# Mea1 (Male-enhanced antigen 1) in Mus musculus

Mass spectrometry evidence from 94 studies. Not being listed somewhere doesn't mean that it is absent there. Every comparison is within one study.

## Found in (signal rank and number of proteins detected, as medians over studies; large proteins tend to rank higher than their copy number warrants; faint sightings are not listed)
- mast cells; no. 780 of 6600 (1 study)
- full-grown oocytes; no. 510 of 2200 (1 study)
- morula; no. 970 of 4300 (2 studies, 500 to 1400)
- oocytes; no. 690 of 2000 (7 studies, 410 to 2300)
- round spermatids; no. 1200 of 6100 (2 studies, 560 to 1900)
- MII oocytes; no. 1100 of 4200 (2 studies, 980 to 1200)
- 1-cell embryo; no. 860 of 2500 (1 study)
- testis; no. 1500 of 5900 (3 studies, 830 to 2700)
- muscle stem cells; no. 2000 of 6900 (1 study)
- primary myoblasts; no. 2000 of 6000 (1 study)
- subcutaneous white adipose tissue; no. 2200 of 6900 (2 studies, 1700 to 2600)
- embryo; no. 2000 of 5400 (2 studies, 700 to 3400)
- C2C12 myoblasts; no. 1200 of 1700 (1 study)
- stomach; no. 2800 of 7700 (1 study)
- RAW264.7 cells; no. 1700 of 2800 (1 study)
- calvarial osteoblasts; no. 2400 of 4800 (1 study)
- neuroblastoma tumor; no. 3200 of 8200 (2 studies, 2400 to 4100)
- embryonic stem cells; no. 3000 of 5900 (6 studies, 610 to 4500)
- dentate gyrus; no. 2700 of 4700 (1 study)
- Hepa 1-6 cells; no. 3600 of 7800 (1 study)
- spleen; no. 4000 of 8600 (2 studies)
- lung adenocarcinoma cells; no. 3200 of 5500 (1 study)
- blastocyst; no. 3100 of 5200 (2 studies, 2800 to 3500)
- striatum; no. 3400 of 6100 (2 studies, 3200 to 3700)
- pancreatic cancer cells; no. 3800 of 7100 (1 study)
- brown adipose tissue; no. 3500 of 6000 (2 studies, 3000 to 4000)
- peritoneal macrophages; no. 3700 of 6800 (1 study)
- bone marrow-derived macrophages; no. 3300 of 5000 (2 studies, 2300 to 4200)
- ovary; no. 4200 of 7900 (1 study)
- hippocampus; no. 3700 of 6000 (6 studies, 3100 to 4800)
- cortex; no. 3900 of 6700 (1 study)
- embryonic fibroblasts; no. 4100 of 6700 (4 studies, 3000 to 4200)
- nucleus accumbens; no. 3600 of 5400 (1 study)
- spinal cord stem cell cultures; no. 4400 of 7700 (1 study)
- spermatocytes; no. 4200 of 7000 (1 study)
- cytotoxic T cells; no. 3900 of 6000 (1 study)
- B16-F10 cells; no. 4500 of 7400 (1 study)
- γδT17 cells; no. 4100 of 6100 (1 study)
- T cells; no. 4600 of 7400 (1 study)
- hippocampal neurons; no. 4800 of 8000 (1 study)
- cardiac outflow tract; no. 4300 of 6200 (1 study)
- somites; no. 4700 of 7500 (1 study)
- colon; no. 5300 of 9400 (2 studies, 4900 to 5800)
- anterior presomitic mesoderm; no. 4800 of 7500 (1 study)
- MutuDC cells; no. 4500 of 6400 (1 study)
- CD8+ T cells; no. 4800 of 7100 (3 studies, 3900 to 4800)
- cerebral cortex; no. 4700 of 6800 (1 study)
- intestine; no. 5000 of 7800 (2 studies, 5000 to 5100)
- posterior presomitic mesoderm; no. 4900 of 7400 (1 study)
- gonadal white adipocytes; no. 5200 of 7600 (1 study)
- microglia; no. 5400 of 7800 (2 studies, 4100 to 6600)
- lung; no. 6000 of 9400 (2 studies, 5300 to 6600)
- hepatoma cells; no. 5700 of 8600 (1 study)
- dorsal root ganglion; no. 5800 of 8800 (2 studies, 5000 to 6700)
- IMG microglial cells; no. 5700 of 8300 (1 study)

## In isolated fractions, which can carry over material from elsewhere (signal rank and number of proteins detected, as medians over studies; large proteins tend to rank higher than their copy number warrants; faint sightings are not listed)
- bone marrow, cytoplasm; no. 2300 of 8000 (1 study)

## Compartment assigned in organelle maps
- cytosol; E14TG2a cells

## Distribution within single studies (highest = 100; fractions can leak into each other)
- late 1-cell embryo 100, 4-cell embryo 87, late 2-cell embryo 83, MII oocytes 75, down to blastocyst 15
- fractions of neural stem cells: cytosol 100, whole 79, nucleus 25

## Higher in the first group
- primary B cells from mouse lymph nodes; activated vs naive: quantified only in Activated control (n=3)
- FACS-sorted blood progenitor cells from mice; GATA-2 -77 enhancer mutant vs wild type: 1.6-fold (n=3)
- primary CD4+ T cells from mice transduced with an empty vector; CD3/CD28 activation for 24 h vs non-stimulated, empty vector: 1.6-fold (n=4)
- mouse embryonic stem cells (E14TG2a) differentiated towards epiblast-like cells; 24 h of epiblast-like cell induction vs untreated: 2-fold (n=4)
- mouse embryonic stem cells (E14TG2a) differentiated towards epiblast-like cells; 48 h of epiblast-like cell induction vs untreated: 3.3-fold (n=4)
- mouse embryonic stem cells (E14TG2a) differentiated towards epiblast-like cells; 72 h of epiblast-like cell induction vs untreated: 3-fold (n=4)
- mouse E14Tg2a embryonic stem cells; serum/LIF steady state vs 2iL ground state: quantified only in SL steady state (n=3)
- mouse E14Tg2a embryonic stem cells; epiblast-like stem cells (72 h) vs 2iL ground state: quantified only in EpiLSC (n=3)
- mouse EPP2 pancreatic cancer cells with doxycycline-induced Cas9; Elp3 knockout vs control, both DMSO: 1.8-fold (n=5)
- mouse embryonic stem cell-derived gastruloids; 48 h vs 0 h: 2.5-fold (n=3)
- mouse embryonic stem cell-derived gastruloids; 72 h vs 0 h: 1.6-fold (n=3)
- mouse embryonic stem cell-derived gastruloids; 96 h vs 0 h: 1.8-fold (n=3)
- mouse embryonic stem cell-derived gastruloids; 120 h vs 0 h: 2.4-fold (n=3)
- oocytes isolated from mouse ovaries; postnatal day 5 vs day 2: 3.6-fold (n=6)
- sorted male germ cells from mouse testis; early pachytene vs zygotene spermatocytes: 1.8-fold (n=3)
- in vitro-expanded IL-17-producing γδ T cells from mouse lymph nodes; IL-1β and IL-23 (psoriatic) vs IL-7 alone (homeostatic): 1.5-fold (n=12)

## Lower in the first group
- mouse oocytes and preimplantation embryos; 8-cell embryo vs 4-cell embryo: 1.7-fold (n=3)
- primary B cells from mouse lymph nodes; MYCi361 vs untreated, both activated: 3.7-fold (n=3)
- mouse EPP2 pancreatic cancer cells with doxycycline-induced Cas9; Elp3 knockout vs control, both with 50 nM rapamycin: 1.5-fold (n=5)
- heart tissue of mice; heterozygous Chchd10 mutant knock-in vs wild type: 1.4-fold (n=4)
- primary hepatocytes isolated from liver of adult male C57BL/6NTac mice and 2D-cultured vs liver of adult male C57BL/6NTac mice; 24 h 2D culture of primary hepatocytes vs whole liver: 2.8-fold (n=8)
- sorted male germ cells from mouse testis; early diplotene vs late pachytene spermatocytes: 2.5-fold (n=3)
- in vitro cultured undifferentiated spermatogonia from mouse testis; retinoic acid (36 h) vs untreated: 1.7-fold (n=3)

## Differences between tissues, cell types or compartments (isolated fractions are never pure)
- mouse neural stem cells; nucleus vs whole cell input: 3.1-fold lower (n=4)
- mouse neural stem cells; nucleus vs cytosol: 4-fold lower (n=4)

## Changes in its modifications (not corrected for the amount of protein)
- S170 phosphorylation (Q64327): mouse NMuMG mammary epithelial cells stably expressing the indicated construct; Fgfr2 lacking exon 18 overexpression vs GFP: 2.5-fold higher (n=4)